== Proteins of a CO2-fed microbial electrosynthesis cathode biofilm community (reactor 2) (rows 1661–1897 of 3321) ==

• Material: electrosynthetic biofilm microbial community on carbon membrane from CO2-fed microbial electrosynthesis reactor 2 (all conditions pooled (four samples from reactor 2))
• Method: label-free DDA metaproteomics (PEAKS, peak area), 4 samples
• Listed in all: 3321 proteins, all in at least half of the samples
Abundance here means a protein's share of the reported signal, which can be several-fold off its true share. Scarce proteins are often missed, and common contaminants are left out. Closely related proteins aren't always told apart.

• CIMENPAC_40604 hypothetical protein	18 ppm, seen in 3 of 4
• CIMENPAC_137960 Small heat shock protein IbpA	18 ppm, seen in 2 of 4
• CIMENPAC_66710 Elongation factor G-like protein	18 ppm, seen in 3 of 4
• CIMENPAC_66200 D-alanine--D-alanine ligase	17 ppm, seen in 3 of 4
• CIMENPAC_55531 hypothetical protein	17 ppm, seen in 3 of 4
• CIMENPAC_59842 Quinone-reactive Ni/Fe-hydrogenase B-type cytochrome subunit	17 ppm, seen in 3 of 4
• CIMENPAC_12264 Inosine-5'-monophosphate dehydrogenase	17 ppm, seen in 3 of 4
• CIMENPAC_59250 hypothetical protein	17 ppm
• CIMENPAC_57062 Phosphoserine phosphatase 1	17 ppm
• CIMENPAC_11008 hypothetical protein	17 ppm, seen in 3 of 4
• CIMENPAC_66560 dTDP-4-oxo-6-deoxy-D-allose reductase	17 ppm, seen in 3 of 4
• CIMENPAC_55613 hypothetical protein	17 ppm
• CIMENPAC_10706 Adenylosuccinate lyase	17 ppm, seen in 3 of 4
• CIMENPAC_59314 Alanine--tRNA ligase	17 ppm, seen in 3 of 4
• CIMENPAC_130561 O-acetylserine sulfhydrylase	17 ppm, seen in 3 of 4
• CIMENPAC_133249 Inositol 2-dehydrogenase/D-chiro-inositol 3-dehydrogenase	17 ppm
• CIMENPAC_175855 TonB-dependent receptor SusC	17 ppm
• CIMENPAC_64336 Adenosylhomocysteinase	17 ppm, seen in 2 of 4
• CIMENPAC_65241 High-affinity zinc uptake system binding-protein ZnuA	17 ppm, seen in 3 of 4
• CIMENPAC_11296 hypothetical protein	17 ppm, seen in 3 of 4
• CIMENPAC_32806 Ribose-5-phosphate isomerase B	17 ppm
• CIMENPAC_158021 Glutamine synthetase	17 ppm
• CIMENPAC_66649 putative metal-dependent hydrolase TatD	17 ppm, seen in 2 of 4
• CIMENPAC_51436 2 4-diaminopentanoate dehydrogenase	17 ppm
• CIMENPAC_29369 Na(+)-translocating ferredoxin:NAD(+) oxidoreductase complex subunit C	17 ppm
• CIMENPAC_64209 Bifunctional NAD(P)H-hydrate repair enzyme Nnr	17 ppm, seen in 3 of 4
• CIMENPAC_75667 Elongation factor Tu	17 ppm
• CIMENPAC_12428 6 7-dimethyl-8-ribityllumazine synthase	17 ppm, seen in 3 of 4
• CIMENPAC_29184 hypothetical protein	17 ppm, seen in 3 of 4
• CIMENPAC_31834 Fructose-bisphosphate aldolase	17 ppm, seen in 3 of 4
• CIMENPAC_57985 LPS-assembly protein LptD	17 ppm, seen in 3 of 4
• CIMENPAC_161403 Ribose import binding protein RbsB	17 ppm, seen in 3 of 4
• CIMENPAC_56270 DNA-directed RNA polymerase subunit beta	17 ppm, seen in 3 of 4
• CIMENPAC_65576 30S ribosomal protein S13	17 ppm, seen in 3 of 4
• CIMENPAC_83369 Chaperone protein HtpG	17 ppm, seen in 3 of 4
• CIMENPAC_105347 hypothetical protein	17 ppm, seen in 3 of 4
• CIMENPAC_66618 Molybdate-binding protein ModA	17 ppm, seen in 3 of 4
• CIMENPAC_12190 hypothetical protein	17 ppm, seen in 3 of 4
• CIMENPAC_29072 hypothetical protein	17 ppm, seen in 3 of 4
• CIMENPAC_11380 hypothetical protein	17 ppm, seen in 2 of 4
• CIMENPAC_56948 Calcium-transporting ATPase 1	17 ppm
• CIMENPAC_124261 putative lipoprotein YiaD	17 ppm
• CIMENPAC_65282 Leucine--tRNA ligase	17 ppm, seen in 2 of 4
• CIMENPAC_59166 Corrinoid adenosyltransferase	16 ppm, seen in 3 of 4
• CIMENPAC_57099 hypothetical protein	16 ppm
• CIMENPAC_65211 10 kDa chaperonin	16 ppm, seen in 3 of 4
• CIMENPAC_53347 hypothetical protein	16 ppm, seen in 3 of 4
• CIMENPAC_111850 TonB-dependent receptor P26	16 ppm
• CIMENPAC_149111 hypothetical protein	16 ppm, seen in 3 of 4
• CIMENPAC_56545 HTH-type transcriptional regulator LutR	16 ppm, seen in 3 of 4
• CIMENPAC_64539 30S ribosomal protein S7	16 ppm, seen in 2 of 4
• CIMENPAC_11605 hypothetical protein	16 ppm, seen in 3 of 4
• CIMENPAC_29390 putative protein	16 ppm
• CIMENPAC_11112 hypothetical protein	16 ppm
• CIMENPAC_21791 hypothetical protein	16 ppm, seen in 3 of 4
• CIMENPAC_46572 Inosine-5'-monophosphate dehydrogenase	16 ppm, seen in 3 of 4
• CIMENPAC_65035 Argininosuccinate lyase	16 ppm, seen in 3 of 4
• CIMENPAC_57955 hypothetical protein	16 ppm, seen in 2 of 4
• CIMENPAC_59659 hypothetical protein	16 ppm, seen in 2 of 4
• CIMENPAC_55334 60 kDa chaperonin 5	16 ppm, seen in 3 of 4
• CIMENPAC_66399 putative HTH-type transcriptional regulator	16 ppm, seen in 2 of 4
• CIMENPAC_64420 Energy-dependent translational throttle protein EttA	16 ppm, seen in 3 of 4
• CIMENPAC_28388 Pyruvate carboxylase	16 ppm, seen in 3 of 4
• CIMENPAC_170713 30S ribosomal protein S1	16 ppm, seen in 3 of 4
• CIMENPAC_56512 2-oxoglutarate oxidoreductase subunit KorA	16 ppm, seen in 3 of 4
• CIMENPAC_11110 50S ribosomal protein L2	16 ppm, seen in 2 of 4
• CIMENPAC_64747 Corrinoid adenosyltransferase	16 ppm, seen in 3 of 4
• CIMENPAC_65682 putative protein	16 ppm, seen in 3 of 4
• CIMENPAC_11804 NADP-specific glutamate dehydrogenase	16 ppm, seen in 3 of 4
• CIMENPAC_12432 Gallate decarboxylase	16 ppm, seen in 3 of 4
• CIMENPAC_10600 hypothetical protein	16 ppm, seen in 3 of 4
• CIMENPAC_66367 Signal transduction histidine-protein kinase/phosphatase MprB	16 ppm, seen in 2 of 4
• CIMENPAC_62201 Signal transduction histidine-protein kinase/phosphatase MprB	16 ppm, seen in 2 of 4
• CIMENPAC_154640 putative amino acid permease YhdG	16 ppm, seen in 3 of 4
• CIMENPAC_59411 RNA polymerase sigma factor SigA	16 ppm, seen in 3 of 4
• CIMENPAC_67539 hypothetical protein	16 ppm, seen in 3 of 4
• CIMENPAC_51532 4-hydroxy-tetrahydrodipicolinate synthase	16 ppm, seen in 2 of 4
• CIMENPAC_32989 hypothetical protein	16 ppm, seen in 3 of 4
• CIMENPAC_55407 ATP-dependent Clp protease proteolytic subunit	16 ppm, seen in 3 of 4
• CIMENPAC_57030 2 3-dimethylmalate dehydratase small subunit	16 ppm, seen in 3 of 4
• CIMENPAC_65061 Phenylalanine--tRNA ligase alpha subunit	16 ppm, seen in 3 of 4
• CIMENPAC_168028 2-hydroxy-3-oxopropionate reductase	15 ppm
• CIMENPAC_38927 Fructose-bisphosphate aldolase	15 ppm, seen in 3 of 4
• CIMENPAC_11823 Deoxyribose-phosphate aldolase 1	15 ppm, seen in 3 of 4
• CIMENPAC_58519 ATP phosphoribosyltransferase	15 ppm
• CIMENPAC_37658 Glutaconate CoA-transferase subunit A	15 ppm, seen in 3 of 4
• CIMENPAC_29817 Threonine--tRNA ligase 2	15 ppm
• CIMENPAC_139999 Autoinducer 2-binding protein LsrB	15 ppm, seen in 2 of 4
• CIMENPAC_40755 Sulfoacetaldehyde dehydrogenase (acylating)	15 ppm
• CIMENPAC_146706 2-oxoglutarate oxidoreductase subunit KorA	15 ppm, seen in 3 of 4
• CIMENPAC_148019 hypothetical protein	15 ppm, seen in 3 of 4
• CIMENPAC_10936 Pyruvate synthase subunit PorA	15 ppm, seen in 3 of 4
• CIMENPAC_131067 hypothetical protein	15 ppm, seen in 2 of 4
• CIMENPAC_52144 hypothetical protein	15 ppm
• CIMENPAC_59369 hypothetical protein	15 ppm, seen in 3 of 4
• CIMENPAC_86296 Elongation factor Tu	15 ppm
• CIMENPAC_156553 hypothetical protein	15 ppm, seen in 3 of 4
• CIMENPAC_11178 putative protein YxeI	15 ppm
• CIMENPAC_33104 Phosphoenolpyruvate carboxykinase	15 ppm
• CIMENPAC_10920 hypothetical protein	15 ppm, seen in 3 of 4
• CIMENPAC_65253 2-isopropylmalate synthase	15 ppm, seen in 3 of 4
• CIMENPAC_00020 hypothetical protein	15 ppm
• CIMENPAC_65796 Pyrroline-5-carboxylate reductase	15 ppm, seen in 2 of 4
• CIMENPAC_174912 Cytosol non-specific dipeptidase	15 ppm, seen in 3 of 4
• CIMENPAC_173375 Oligopeptide transport ATP-binding protein OppF	15 ppm, seen in 3 of 4
• CIMENPAC_02492 Outer membrane protein OprM	15 ppm, seen in 3 of 4
• CIMENPAC_149593 hypothetical protein	15 ppm, seen in 3 of 4
• CIMENPAC_80928 Peptide transporter CstA	15 ppm, seen in 3 of 4
• CIMENPAC_12410 hypothetical protein	15 ppm, seen in 3 of 4
• CIMENPAC_102482 hypothetical protein	15 ppm
• CIMENPAC_132828 Fumarate reductase flavoprotein subunit	15 ppm
• CIMENPAC_125817 Flagellin	15 ppm, seen in 3 of 4
• CIMENPAC_58999 Oxaloacetate decarboxylase alpha chain	15 ppm, seen in 3 of 4
• CIMENPAC_25211 hypothetical protein	15 ppm, seen in 3 of 4
• CIMENPAC_66018 1-deoxyxylulose-5-phosphate synthase YajO	15 ppm, seen in 2 of 4
• CIMENPAC_80399 Ornithine carbamoyltransferase	15 ppm, seen in 3 of 4
• CIMENPAC_56739 Beta sliding clamp	15 ppm
• CIMENPAC_59614 hypothetical protein	15 ppm, seen in 3 of 4
• CIMENPAC_21070 Elongation factor Tu	15 ppm, seen in 3 of 4
• CIMENPAC_66019 hypothetical protein	15 ppm, seen in 2 of 4
• CIMENPAC_98479 hypothetical protein	15 ppm, seen in 2 of 4
• CIMENPAC_52183 Carbamoyl-phosphate synthase large chain	15 ppm, seen in 3 of 4
• CIMENPAC_56259 50S ribosomal protein L2	15 ppm, seen in 3 of 4
• CIMENPAC_59418 Glycine--tRNA ligase alpha subunit	14 ppm, seen in 3 of 4
• CIMENPAC_162341 hypothetical protein	14 ppm, seen in 3 of 4
• CIMENPAC_11881 hypothetical protein	14 ppm, seen in 3 of 4
• CIMENPAC_57614 Aerobic cobaltochelatase subunit CobN	14 ppm, seen in 3 of 4
• CIMENPAC_46808 High-affinity proline transporter PutP	14 ppm, seen in 2 of 4
• CIMENPAC_80951 Osmoregulated proline transporter OpuE	14 ppm, seen in 2 of 4
• CIMENPAC_148697 High-affinity proline transporter PutP	14 ppm, seen in 2 of 4
• CIMENPAC_65140 Transcription termination/antitermination protein NusA	14 ppm, seen in 2 of 4
• CIMENPAC_51806 Glycine--tRNA ligase	14 ppm, seen in 3 of 4
• CIMENPAC_51923 Carbon monoxide dehydrogenase 1	14 ppm, seen in 3 of 4
• CIMENPAC_86302 50S ribosomal protein L7/L12	14 ppm, seen in 2 of 4
• CIMENPAC_64228 10 kDa chaperonin	14 ppm, seen in 2 of 4
• CIMENPAC_78055 Fe(3+)-pyochelin receptor	14 ppm, seen in 3 of 4
• CIMENPAC_64730 Transcription termination factor Rho	14 ppm, seen in 3 of 4
• CIMENPAC_65819 Inorganic pyrophosphatase	14 ppm, seen in 2 of 4
• CIMENPAC_173245 Lactate racemase	14 ppm
• CIMENPAC_98811 TonB-dependent receptor P26	14 ppm, seen in 2 of 4
• CIMENPAC_51753 hypothetical protein	14 ppm, seen in 3 of 4
• CIMENPAC_58421 Dihydrolipoyllysine-residue acetyltransferase component of pyruvate dehydrogenase complex	14 ppm
• CIMENPAC_51341 hypothetical protein	14 ppm, seen in 3 of 4
• CIMENPAC_10614 hypothetical protein	14 ppm, seen in 3 of 4
• CIMENPAC_34025 putative protein	14 ppm, seen in 3 of 4
• CIMENPAC_24855 DNA-binding protein HU-beta	14 ppm, seen in 2 of 4
• CIMENPAC_38760 DNA-binding protein HU	14 ppm, seen in 2 of 4
• CIMENPAC_39500 Chloronitrobenzene nitroreductase	14 ppm, seen in 2 of 4
• CIMENPAC_65814 ATP-dependent zinc metalloprotease FtsH	14 ppm, seen in 2 of 4
• CIMENPAC_33589 Pyruvate:ferredoxin oxidoreductase	14 ppm
• CIMENPAC_168357 hypothetical protein	14 ppm
• CIMENPAC_65617 3-oxosteroid 1-dehydrogenase	14 ppm, seen in 2 of 4
• CIMENPAC_73219 Oligopeptide-binding protein OppA	14 ppm, seen in 3 of 4
• CIMENPAC_65219 hypothetical protein	14 ppm, seen in 3 of 4
• CIMENPAC_111122 DNA-binding protein HU	14 ppm, seen in 2 of 4
• CIMENPAC_146160 DNA-binding protein HU	14 ppm, seen in 2 of 4
• CIMENPAC_111686 DNA-binding protein HU	14 ppm, seen in 2 of 4
• CIMENPAC_24027 DNA-binding protein HU	14 ppm, seen in 2 of 4
• CIMENPAC_54899 Pyruvate carboxylase	14 ppm, seen in 3 of 4
• CIMENPAC_59836 High-affinity zinc uptake system binding-protein ZnuA	14 ppm
• CIMENPAC_59415 Putative pyruvate phosphate dikinase regulatory protein	14 ppm, seen in 3 of 4
• CIMENPAC_11256 hypothetical protein	14 ppm, seen in 3 of 4
• CIMENPAC_60105 26 kDa periplasmic immunogenic protein	13 ppm, seen in 2 of 4
• CIMENPAC_37653 (R)-2-hydroxyglutaryl-CoA dehydratase subunit beta	13 ppm, seen in 3 of 4
• CIMENPAC_150734 Heme-binding protein A	13 ppm
• CIMENPAC_12313 NAD(P)H-quinone oxidoreductase subunit I chloroplastic	13 ppm, seen in 3 of 4
• CIMENPAC_03199 hypothetical protein	13 ppm
• CIMENPAC_130480 Glycine cleavage system H protein	13 ppm, seen in 3 of 4
• CIMENPAC_66657 50S ribosomal protein L25	13 ppm, seen in 2 of 4
• CIMENPAC_11277 hypothetical protein	13 ppm, seen in 2 of 4
• CIMENPAC_172374 Acetyl-coenzyme A synthetase	13 ppm, seen in 2 of 4
• CIMENPAC_84727 50S ribosomal protein L25	13 ppm, seen in 2 of 4
• CIMENPAC_33626 hypothetical protein	13 ppm, seen in 3 of 4
• CIMENPAC_29108 Acyl carrier protein	13 ppm, seen in 3 of 4
• CIMENPAC_59183 Isoleucine--tRNA ligase	13 ppm, seen in 2 of 4
• CIMENPAC_173043 4-hydroxy-tetrahydrodipicolinate synthase	13 ppm, seen in 3 of 4
• CIMENPAC_170513 Phosphate acetyltransferase	13 ppm, seen in 3 of 4
• CIMENPAC_64888 putative glycine dehydrogenase (decarboxylating)	13 ppm, seen in 3 of 4
• CIMENPAC_46357 Methyl-accepting chemotaxis protein McpP	13 ppm, seen in 3 of 4
• CIMENPAC_53501 Superoxide dismutase	13 ppm
• CIMENPAC_09665 Enolase	13 ppm, seen in 3 of 4
• CIMENPAC_62062 Methylmalonyl-CoA mutase	13 ppm
• CIMENPAC_66061 Fumarate hydratase class I aerobic	13 ppm, seen in 3 of 4
• CIMENPAC_152551 Glycine cleavage system H protein	13 ppm, seen in 3 of 4
• CIMENPAC_94171 Cell division protein FtsZ	13 ppm
• CIMENPAC_150728 hypothetical protein	13 ppm, seen in 3 of 4
• CIMENPAC_11725 Phosphoribosylformylglycinamidine synthase subunit PurS	13 ppm, seen in 3 of 4
• CIMENPAC_18215 hypothetical protein	13 ppm, seen in 2 of 4
• CIMENPAC_66271 Monoacylglycerol lipase	13 ppm, seen in 2 of 4
• CIMENPAC_45194 Monoacylglycerol lipase	13 ppm, seen in 2 of 4
• CIMENPAC_38291 Rubrerythrin	13 ppm, seen in 2 of 4
• CIMENPAC_64212 Oligopeptide transport system permease protein OppC	13 ppm, seen in 3 of 4
• CIMENPAC_166384 Propionyl-CoA carboxylase beta chain	13 ppm
• CIMENPAC_28656 Glutamyl-tRNA(Gln) amidotransferase subunit A	13 ppm, seen in 3 of 4
• CIMENPAC_10979 hypothetical protein	13 ppm, seen in 3 of 4
• CIMENPAC_71712 hypothetical protein	13 ppm, seen in 3 of 4
• CIMENPAC_109278 hypothetical protein	13 ppm
• CIMENPAC_66071 Membrane protein YdfJ	13 ppm, seen in 2 of 4
• CIMENPAC_57594 Cadmium-transporting ATPase	13 ppm
• CIMENPAC_64303 NAD(P)H dehydrogenase (quinone)	13 ppm, seen in 3 of 4
• CIMENPAC_66362 Single-stranded DNA-binding protein	13 ppm, seen in 2 of 4
• CIMENPAC_64356 Ribonuclease PH	13 ppm, seen in 3 of 4
• CIMENPAC_28721 Pyrroline-5-carboxylate reductase	13 ppm, seen in 3 of 4
• CIMENPAC_148127 Chaperone protein DnaK	12 ppm
• CIMENPAC_11745 hypothetical protein	12 ppm, seen in 3 of 4
• CIMENPAC_68407 TonB-dependent receptor SusC	12 ppm, seen in 3 of 4
• CIMENPAC_28682 Glutamate/gamma-aminobutyrate antiporter	12 ppm, seen in 2 of 4
• CIMENPAC_27972 Enolase	12 ppm
• CIMENPAC_107214 Long-chain-alcohol dehydrogenase 2	12 ppm, seen in 2 of 4
• CIMENPAC_55877 Uroporphyrinogen decarboxylase	12 ppm, seen in 3 of 4
• CIMENPAC_65040 N-acetyl-gamma-glutamyl-phosphate reductase	12 ppm, seen in 3 of 4
• CIMENPAC_28648 hypothetical protein	12 ppm, seen in 3 of 4
• CIMENPAC_31775 hypothetical protein	12 ppm
• CIMENPAC_51766 hypothetical protein	12 ppm, seen in 3 of 4
• CIMENPAC_29515 Uridylate kinase	12 ppm, seen in 3 of 4
• CIMENPAC_11151 30S ribosomal protein S11	12 ppm, seen in 2 of 4
• CIMENPAC_50608 Alkyl hydroperoxide reductase C	12 ppm, seen in 3 of 4
• CIMENPAC_84141 Beta sliding clamp	12 ppm, seen in 3 of 4
• CIMENPAC_132985 hypothetical protein	12 ppm, seen in 3 of 4
• CIMENPAC_12009 DNA-directed RNA polymerase subunit beta'	12 ppm, seen in 2 of 4
• CIMENPAC_25469 hypothetical protein	12 ppm, seen in 3 of 4
• CIMENPAC_38958 putative M18 family aminopeptidase 1	12 ppm, seen in 3 of 4
• CIMENPAC_64025 Superoxide dismutase	12 ppm
• CIMENPAC_64552 50S ribosomal protein L2	12 ppm, seen in 2 of 4
• CIMENPAC_15659 2-amino-4 5-dihydroxy-6-oxo-7-(phosphonooxy)heptanoate synthase	12 ppm, seen in 2 of 4
• CIMENPAC_130313 Dipeptidyl carboxypeptidase	12 ppm, seen in 3 of 4
• CIMENPAC_60110 Phosphoribosylaminoimidazole-succinocarboxamide synthase	12 ppm
• CIMENPAC_155125 TonB-dependent receptor P3	12 ppm, seen in 3 of 4
• CIMENPAC_64835 Coenzyme A biosynthesis bifunctional protein CoaBC	12 ppm, seen in 3 of 4
• CIMENPAC_30645 Oligopeptide-binding protein SarA	12 ppm, seen in 3 of 4
• CIMENPAC_29344 Molybdopterin adenylyltransferase	12 ppm, seen in 2 of 4
• CIMENPAC_59088 Tryptophan synthase beta chain	12 ppm, seen in 2 of 4
• CIMENPAC_51844 putative protein	12 ppm, seen in 3 of 4
• CIMENPAC_66274 hypothetical protein	12 ppm, seen in 2 of 4
• CIMENPAC_150617 Caffeyl-CoA reductase-Etf complex subunit CarD	12 ppm, seen in 2 of 4
• CIMENPAC_64504 Neutral endopeptidase	12 ppm, seen in 3 of 4
• CIMENPAC_11771 Acetyl-coenzyme A synthetase	12 ppm, seen in 2 of 4